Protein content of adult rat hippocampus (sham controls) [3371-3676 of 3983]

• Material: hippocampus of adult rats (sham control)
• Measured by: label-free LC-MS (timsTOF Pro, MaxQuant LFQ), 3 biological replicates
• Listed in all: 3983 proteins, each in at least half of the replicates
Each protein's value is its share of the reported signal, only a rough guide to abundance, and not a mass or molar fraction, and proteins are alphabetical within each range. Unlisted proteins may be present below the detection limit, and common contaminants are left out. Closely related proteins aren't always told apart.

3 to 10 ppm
Acadsb; Ache; Acot8; Acox1; Acsl4; Acy3; Adcy1_predicted; AK2; Akt1s1_predicted; Amt; Ano10; Anxa1; Apc; Apoh; Arfgap2; Arpc1b.
Atl3; Atp6ap2; Atpaf2; Babam2; Bag3; Bcap29; Bcas2; Bcs1l; Bid; Bola3; C1qtnf4; C2cd4c; C7h12orf75; Ca3; Cacna2d2; Cacnb2.
Cacng3; Camta2; Car14; Cbarp; Cbr4; Ccdc127; Ccdc50; Ccdc51; Cd34; Cd99l2; Cdc37l1; Cdc5l; Cdh11; Cdh9; Cep192; Cherp.
Ciao1; Clec2l; Cmtm5; Cnot9; Cntn4; Coa7; Commd2; Commd8_predicted; Cops7b_predicted; Coq8a; Cpeb3; Cplx3; Cpne2; Cpox; Cpt1a; Csnk1a1.
Ctbp2; Ctsf; Cyth3; Dcun1d2; Ddx42; Ddx46; Dhrs7b; Dhrs8; Dip2a; Dnajc10; Dock3; Dpp9; Dscr3_predicted; Dtx3; Dusp15; Edg2.
Eif1b; Eif2a; Eif2b2; Eif2b5; Elmo1_predicted; ENSRNOG00000063329; ENSRNOG00000065952; ENSRNOG00000066072; ENSRNOG00000067894; ENSRNOG00000069898; ENY2; Epb41; Ephx1; Erg28; Erlec1; Ermp1.
Fam91a1; Fam98a; Fbll1; Fez1; Flnc; Fmr1; Galc; Gcs1; Ggact; Gjb6; Glyr1; Gm2a; Hap1; Hccs; Hcn2; Hddc2.
Hddc3; Hdgfl2; Hid1; Hip1; Hmgcl; Hp1bp3; Iba57; Ik; Isca1; Itga6; Jph3; Kcnab1; Kcnj10; Kif5a; Lamtor4; Lmtk3.
Lnpep; LOC246120; LOC306766; Lrrc40; Lss; Macroh2a2; Map4k5; Marchf5; Mark4; Mavs; Mcat; MGC124825; MGC94335; Miga2; Mipep; Mlycd.
Mmaa; Mmab; Mon2; Mpped2; Mrps18b; Mrps23; Mrps25; Mrps34; Mrps9; Mta1; Mtmr7_predicted; Mtss2; Mvd; Mycbp; Mzt1; Naa50.
Nat8l; Nck1; Nid2; Nipa1; Nova1; Nt5c1a; Ntng2_predicted; Nup155; Nup93; Nyap2; Ogdh; Osbpl2; Osbpl6; Papss1; Parva; Pcbd1.
Pelo; Penk; Pik3c3; Plekhb1; Polr2h; Ppcdc; Ppia; Pqbp1; Prosapip1; Prpf40a; Ptpmt1; Ptrh2; Purg; Pyroxd2; Rab22a_predicted; Rap2c.
rCG_21429; rCG_24599; rCG_24868; rCG_27793; rCG_28083; rCG_29232; rCG_32991; rCG_35120; rCG_36048; rCG_40609; rCG_41156; rCG_42261; rCG_47173; rCG_48244; rCG_50302; rCG_50753.
rCG_50939; rCG_54863; rCG_56631; rCG_57798; rCG_59517; rCG_59552; rCG_61079; rCG_62153; rCG_62389; re1; Rfk; RGD1302996; RGD1304782_predicted; RGD1308929_predicted; RGD1309144; RGD1310022.
RGD1311455_predicted; RGD1359108; RGD1359600; RGD1549725; RGD1559923_predicted; RGD1560334_predicted; RGD1560368_predicted; RGD1566090_predicted; Rims2; Rlbp1; Rln3; Rmnd1; Rnf7; Rnps1; Rps6ka2; Ryr1.
Sag; Scfd2; Scpep1; Sec24a; Shfl; Siae_predicted; Slc12a6; Slc17a6; Slc25a42; Slc30a1; Slc4a7; Slc7a8; Slmap; Smad2; Smpd2; Snap47.
Snf8; Snx16; Snx32; Srrm1; Srsf11; Stat3; Stch; Strip2; Stx4; Stx8; Sult1d1; Supt5h; Syt5; Tarsl2; Tenm2; Tinagl1.
Tmcc2; Tmco1; Tmed8; Tmem111; Tnpo1; Tns1; Trappc13; Tsc2; Ttbk1; Ttc19; Uap1; Ube2a; Ube2r2; Ubfd1; Ubl5; Uqcc1.
Urod; Usp11; Usp24; Usp39; Vps25; Vps33a; Washc3; Wdr11; Wdr20; Wdr37_predicted; Wdr5; Wdr91; Ylpm1; Zbtb18; Zfand2b; Zfp265.
Zfp428; Zng1a.